## Escherichia coli dkgB (Methylglyoxal reductase DkgB)

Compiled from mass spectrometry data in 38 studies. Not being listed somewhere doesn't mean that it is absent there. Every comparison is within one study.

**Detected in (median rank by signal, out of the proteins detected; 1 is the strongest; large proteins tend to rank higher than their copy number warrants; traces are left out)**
- cultured cells (Escherichia coli with Escherichia virus T7)	rank 1100 of 2700 (1 study)
- cultured cells	rank 1100 of 1900 (31 studies, middle half 910 to 1300)
- cultured cells (Escherichia coli with Escherichia phage hildybeyeler)	rank 1400 of 2400 (1 study)
- biofilm	rank 1500 of 2400 (1 study)

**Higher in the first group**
- Escherichia coli K-12 MG1655 cells; L31 deletion vs wild type: 2-fold (n=3)
- Escherichia coli MG1655 cells grown in LB; dnaKJ and lon deletion vs wild type: 1.5-fold (n=2)
- Escherichia coli BW25113 cells grown anaerobically in LB with nitrate; tusA deletion vs wild type: 1.5-fold (n=3)

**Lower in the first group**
- Escherichia coli K-12 cells; editing-deficient IleRS vs wild-type IleRS, both with clpB deletion and valine added: 1.9-fold (n=4)
- Escherichia coli K-12 cells; editing-deficient IleRS vs wild-type IleRS, both with clpB deletion and norvaline added: 1.5-fold (n=4)
- Escherichia coli K-12 cells; valine added vs no addition, editing-deficient IleRS with clpB deletion: 1.7-fold (n=4)
- Escherichia coli K-12 cells; valine added vs no addition, editing-deficient IleRS: 1.7-fold (n=4)
- Escherichia coli K-12 cells; norvaline added vs no addition, editing-deficient IleRS: 1.5-fold (n=4)
- Escherichia coli K-12 DH5α cells grown in M9LB medium; early stationary phase vs exponential phase: 1.5-fold (n=3)
- Escherichia coli K-12 MG1655 cells grown in Gutnick minimal medium and nitrogen-starved for 24 h; hfq deletion vs wild type: 1.6-fold (n=3)
- formatotrophic engineered Escherichia coli strains carrying a mevalonate pathway plasmid, grown on formate and glucose; K4M-derived strains (cnFDH) vs K4e parent (psFDH), during mevalonate production: 2.3-fold (n=4)
- engineered formatotrophic Escherichia coli K4 strains carrying the mevalonate pathway plasmid; K4M* strain vs K4e parental strain, during mevalonate production: 1.9-fold (n=4)
- engineered formatotrophic Escherichia coli K4 strains carrying the mevalonate pathway plasmid; evolved K4Me1 vs K4e parental strain, during mevalonate production: 2.6-fold (n=4)
- engineered formatotrophic Escherichia coli K4 strains carrying the mevalonate pathway plasmid; evolved K4Me2 vs K4e parental strain, during mevalonate production: 2.6-fold (n=4)
- engineered formatotrophic Escherichia coli K4 strains; K4M* strain vs K4e parental strain: 1.7-fold (n=3)